# RanBD1 domain-containing protein (RANBP3), Cavia porcellus

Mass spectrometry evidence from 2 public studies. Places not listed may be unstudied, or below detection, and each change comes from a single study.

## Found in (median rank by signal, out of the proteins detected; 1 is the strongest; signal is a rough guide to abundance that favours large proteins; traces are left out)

retina: rank 1400 of 6600 (1 study)
sclera: rank 2200 of 6100 (1 study)
choroid: rank 2400 of 6700 (1 study)

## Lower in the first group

aortic constriction plus isoproterenol heart failure vs sham control — left ventricle free wall of guinea pig hearts — 1.3x (n=4)